**CTHT_0059140 Putative 60S ribosomal protein in Chaetomium thermophilum**

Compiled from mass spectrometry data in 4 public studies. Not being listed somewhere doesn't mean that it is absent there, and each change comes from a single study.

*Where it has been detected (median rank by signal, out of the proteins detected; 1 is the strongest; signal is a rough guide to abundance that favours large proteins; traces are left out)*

- cultured cells [no. 76 of 5000 (1 study)]
- mycelium [no. 690 of 3700 (1 study)]

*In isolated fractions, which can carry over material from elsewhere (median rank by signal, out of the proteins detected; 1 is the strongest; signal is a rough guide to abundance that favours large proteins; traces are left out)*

- cultured cells, high-molecular-weight SEC fractions [no. 62 of 3000 (1 study)]

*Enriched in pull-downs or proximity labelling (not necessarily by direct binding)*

- Naa15 pull-down vs untagged wild-type control [IgG-Sepharose TAP pull-outs from mycelium of Chaetomium thermophilum]: 3.2x (n=3)